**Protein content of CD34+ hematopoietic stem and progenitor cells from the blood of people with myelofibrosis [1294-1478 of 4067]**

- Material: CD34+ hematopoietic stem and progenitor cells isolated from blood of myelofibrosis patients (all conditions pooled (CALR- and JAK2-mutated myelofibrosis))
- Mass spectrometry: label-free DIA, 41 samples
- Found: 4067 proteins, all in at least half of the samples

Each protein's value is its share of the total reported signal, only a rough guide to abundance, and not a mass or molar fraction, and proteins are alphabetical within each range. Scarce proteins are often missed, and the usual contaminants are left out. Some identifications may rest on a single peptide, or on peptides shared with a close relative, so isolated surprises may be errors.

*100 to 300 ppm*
Gene,Accession,Description
ABCF1,Q8NE71,ATP-binding cassette sub-family F member 1
ACO1,P21399,Cytoplasmic aconitate hydratase
ACOT13,Q9NPJ3,Acyl-coenzyme A thioesterase 13
ACSS1,Q9NUB1,"Acetyl-coenzyme A synthetase 2-like, mitochondrial"
ADA,P00813,Adenosine deaminase
ADD1,P35611,Alpha-adducin
ADSL,P30566,Adenylosuccinate lyase
ALDH7A1,P49419,Alpha-aminoadipic semialdehyde dehydrogenase
ALOX5,P09917,Polyunsaturated fatty acid 5-lipoxygenase
ANPEP,P15144,Aminopeptidase N
APOH,P02749,Beta-2-glycoprotein 1
ARHGAP17,Q68EM7,Rho GTPase-activating protein 17
ARPP19,P56211,cAMP-regulated phosphoprotein 19
ATP1B3,P54709,Sodium/potassium-transporting ATPase subunit beta-3
ATP5MJ,P56378,"ATP synthase F(0) complex subunit j, mitochondrial"
ATXN10,Q9UBB4,Ataxin-10
ATXN2L,Q8WWM7,Ataxin-2-like protein
BCAT2,O15382,"Branched-chain-amino-acid aminotransferase, mitochondrial"
BLMH,Q13867,Bleomycin hydrolase
BLVRA,P53004,Biliverdin reductase A
BSG,P35613,Basigin
BTF3,P20290,Transcription factor BTF3
CBFB,Q13951,Core-binding factor subunit beta
CBX1,P83916,Chromobox protein homolog 1
CCAR1,Q8IX12,Cell division cycle and apoptosis regulator protein 1
CD34,P28906,Hematopoietic progenitor cell antigen CD34
CD55,P08174,Complement decay-accelerating factor
CDC5L,Q99459,Cell division cycle 5-like protein
CDK6,Q00534,Cyclin-dependent kinase 6
CDV3,Q9UKY7,Protein CDV3 homolog
CHPF,Q8IZ52,Chondroitin sulfate synthase 2
CIAPIN1,Q6FI81,Anamorsin
CLC,Q05315,Galectin-10
COA3,Q9Y2R0,"Cytochrome c oxidase assembly factor 3 homolog, mitochondrial"
COLGALT1,Q8NBJ5,Procollagen galactosyltransferase 1
COPE,O14579,Coatomer subunit epsilon
CORO1B,Q9BR76,Coronin-1B
CSDE1,O75534,Cold shock domain-containing protein E1
CSE1L,P55060,Exportin-2
CSTF2,P33240,Cleavage stimulation factor subunit 2
CYCS,P99999,Cytochrome c
DARS2,Q6PI48,"Aspartate--tRNA ligase, mitochondrial"
DBI,P07108,Acyl-CoA-binding protein
DDX46,Q7L014,Probable ATP-dependent RNA helicase DDX46
DNAJC3,Q13217,DnaJ homolog subfamily C member 3
DNM2,P50570,Dynamin-2
DOCK11,Q5JSL3,Dedicator of cytokinesis protein 11
DPYSL3,Q14195,Dihydropyrimidinase-related protein 3
DTD1,Q8TEA8,D-aminoacyl-tRNA deacylase 1
DTYMK,P23919,Thymidylate kinase
DYNC1H1,Q14204,Cytoplasmic dynein 1 heavy chain 1
ECHDC1,Q9NTX5,Ethylmalonyl-CoA decarboxylase
EIF5B,O60841,Eukaryotic translation initiation factor 5B
ENSA,O43768,Alpha-endosulfine
EXOSC8,Q96B26,Exosome complex component RRP43
FKBP5,Q13451,Peptidyl-prolyl cis-trans isomerase FKBP5
FUNDC2,Q9BWH2,FUN14 domain-containing protein 2
FYB1,O15117,FYN-binding protein 1
GABPA,Q06546,GA-binding protein alpha chain
GMPR2,Q9P2T1,GMP reductase 2
GNAQ,P50148,Guanine nucleotide-binding protein G(q) subunit alpha
GOLPH3,Q9H4A6,Golgi phosphoprotein 3
GPX4,P36969,Phospholipid hydroperoxide glutathione peroxidase GPX4
GRK2,P25098,Beta-adrenergic receptor kinase 1
H2AC21,Q8IUE6,Histone H2A type 2-B
HDHD5,Q9BXW7,Haloacid dehalogenase-like hydrolase domain-containing 5
HIBCH,Q6NVY1,"3-hydroxyisobutyryl-CoA hydrolase, mitochondrial"
HNRNPH2,P55795,Heterogeneous nuclear ribonucleoprotein H2
HUWE1,Q7Z6Z7,E3 ubiquitin-protein ligase HUWE1
IDE,P14735,Insulin-degrading enzyme
IL18,Q14116,Interleukin-18
IPO7,O95373,Importin-7
IRF2BP2,Q7Z5L9,Interferon regulatory factor 2-binding protein 2
ISCA2,Q86U28,"Iron-sulfur cluster assembly 2 homolog, mitochondrial"
KIF5B,P33176,Kinesin-1 heavy chain
LGALSL,Q3ZCW2,Galectin-related protein
LNPEP,Q9UIQ6,Leucyl-cystinyl aminopeptidase
LRBA,P50851,Lipopolysaccharide-responsive and beige-like anchor protein
LSM12,Q3MHD2,Protein LSM12
LXN,Q9BS40,Latexin
MCCC2,Q9HCC0,"Methylcrotonoyl-CoA carboxylase beta chain, mitochondrial"
MFSD1,Q9H3U5,Lysosomal dipeptide transporter MFSD1
MPI,P34949,Mannose-6-phosphate isomerase
MRPL53,Q96EL3,Large ribosomal subunit protein mL53
MRPS6,P82932,Small ribosomal subunit protein bS6m
MSI2,Q96DH6,RNA-binding protein Musashi homolog 2
MTAP,Q13126,S-methyl-5'-thioadenosine phosphorylase
MTHFS,P49914,5-formyltetrahydrofolate cyclo-ligase
NAA50,Q9GZZ1,N-alpha-acetyltransferase 50
NAXE,Q8NCW5,NAD(P)H-hydrate epimerase
NCBP1,Q09161,Nuclear cap-binding protein subunit 1
NDUFA5,Q16718,NADH dehydrogenase [ubiquinone] 1 alpha subcomplex subunit 5
NDUFS7,O75251,"NADH dehydrogenase [ubiquinone] iron-sulfur protein 7, mitochondrial"
NECAP2,Q9NVZ3,Adaptin ear-binding coat-associated protein 2
NHP2,Q9NX24,H/ACA ribonucleoprotein complex subunit 2
NMI,Q13287,N-myc-interactor
NMT1,P30419,Glycylpeptide N-tetradecanoyltransferase 1
NOP10,Q9NPE3,H/ACA ribonucleoprotein complex subunit 3
NPLOC4,Q8TAT6,Nuclear protein localization protein 4 homolog
NRF1,Q16656,Nuclear respiratory factor 1
NUCKS1,Q9H1E3,Nuclear ubiquitous casein and cyclin-dependent kinase substrate 1
NUP160,Q12769,Nuclear pore complex protein Nup160
NUP205,Q92621,Nuclear pore complex protein Nup205
NUP98,P52948,Nuclear pore complex protein Nup98-Nup96
PAXX,Q9BUH6,Protein PAXX
PCCB,P05166,"Propionyl-CoA carboxylase beta chain, mitochondrial"
PCYOX1L,Q8NBM8,Prenylcysteine oxidase 1-like
PEX10,O60683,Peroxisome biogenesis factor 10
PFKL,P17858,"ATP-dependent 6-phosphofructokinase, liver type"
PGK2,P07205,Phosphoglycerate kinase 2
PHF5A,Q7RTV0,PHD finger-like domain-containing protein 5A
PMPCA,Q10713,Mitochondrial-processing peptidase subunit alpha
PMPCB,O75439,Mitochondrial-processing peptidase subunit beta
POLR2B,P30876,DNA-directed RNA polymerase II subunit RPB2
PPAT,Q06203,Amidophosphoribosyltransferase
PPP4C,P60510,Serine/threonine-protein phosphatase 4 catalytic subunit
PPT1,P50897,Palmitoyl-protein thioesterase 1
PRAF2,O60831,PRA1 family protein 2
PRKCD,Q05655,Protein kinase C delta type
PRMT1,Q99873,Protein arginine N-methyltransferase 1
PRMT5,O14744,Protein arginine N-methyltransferase 5
PRPF3,O43395,U4/U6 small nuclear ribonucleoprotein Prp3
PRPF31,Q8WWY3,U4/U6 small nuclear ribonucleoprotein Prp31
PSAP,P07602,Prosaposin
PSMC6,P62333,26S proteasome regulatory subunit 10B
PSMD5,Q16401,26S proteasome non-ATPase regulatory subunit 5
PSPC1,Q8WXF1,Paraspeckle component 1
PTER,Q96BW5,N-acetyltaurine hydrolase
PTPN1,P18031,Tyrosine-protein phosphatase non-receptor type 1
QDPR,P09417,Dihydropteridine reductase
RANBP2,P49792,E3 SUMO-protein ligase RanBP2
RANBP3,Q9H6Z4,Ran-binding protein 3
RCOR3,Q9P2K3,REST corepressor 3
RFC4,P35249,Replication factor C subunit 4
RPL9,P32969,Large ribosomal subunit protein uL6
RTN3,O95197,Reticulon-3
SART3,Q15020,"Spliceosome associated factor 3, U4/U6 recycling protein"
SCAF4,O95104,SR-related and CTD-associated factor 4
SCARB2,Q14108,Lysosome membrane protein 2
SCFD1,Q8WVM8,Sec1 family domain-containing protein 1
SCP2,P22307,Sterol carrier protein 2
SDF2L1,Q9HCN8,Stromal cell-derived factor 2-like protein 1
SEC23IP,Q9Y6Y8,SEC23-interacting protein
SLC25A11,Q02978,Mitochondrial 2-oxoglutarate/malate carrier protein
SMARCC2,Q8TAQ2,SWI/SNF complex subunit SMARCC2
SMARCD2,Q92925,SWI/SNF-related matrix-associated actin-dependent regulator of chromatin subfamily D member 2
SMS,P52788,Spermine synthase
SNRPC,P09234,U1 small nuclear ribonucleoprotein C
SNX6,Q9UNH7,Sorting nexin-6
SRP68,Q9UHB9,Signal recognition particle subunit SRP68
SRSF11,Q05519,Serine/arginine-rich splicing factor 11
SRSF4,Q08170,Serine/arginine-rich splicing factor 4
SSU72,Q9NP77,RNA polymerase II subunit A C-terminal domain phosphatase SSU72
STK10,O94804,Serine/threonine-protein kinase 10
STRN,O43815,Striatin
STT3B,Q8TCJ2,Dolichyl-diphosphooligosaccharide--protein glycosyltransferase subunit STT3B
SUGT1,Q9Y2Z0,Protein SGT1 homolog
SUPT5H,O00267,Transcription elongation factor SPT5
TCOF1,Q13428,Treacle protein
TFRC,P02786,Transferrin receptor protein 1
TGFB1,P01137,Transforming growth factor beta-1 proprotein
TIAL1,Q01085,Nucleolysin TIAR
TIMM22,Q9Y584,Mitochondrial import inner membrane translocase subunit Tim22
TKFC,Q3LXA3,Triokinase/FMN cyclase
TMBIM6,P55061,Bax inhibitor 1
TMED7,Q9Y3B3,Transmembrane emp24 domain-containing protein 7
TMEM109,Q9BVC6,Voltage-gated monoatomic cation channel TMEM109
TMEM126A,Q9H061,Transmembrane protein 126A
TMEM192,Q8IY95,Transmembrane protein 192
TOP1,P11387,DNA topoisomerase 1
TPT1,P13693,Translationally-controlled tumor protein
TRAP1,Q12931,"Heat shock protein 75 kDa, mitochondrial"
TUBA8,Q9NY65,Tubulin alpha-8 chain
UBA6,A0AVT1,Ubiquitin-like modifier-activating enzyme 6
UMPS,P11172,Uridine 5'-monophosphate synthase
UQCRQ,O14949,Cytochrome b-c1 complex subunit 8
VAV1,P15498,Proto-oncogene vav
VRK1,Q99986,Serine/threonine-protein kinase VRK1
WASF2,Q9Y6W5,Actin-binding protein WASF2
WDR77,Q9BQA1,Methylosome protein WDR77
WTAP,Q15007,Pre-mRNA-splicing regulator WTAP
XPO7,Q9UIA9,Exportin-7
XPOT,O43592,Exportin-T
ZMPSTE24,O75844,CAAX prenyl protease 1 homolog
ZNF638,Q14966,Zinc finger protein 638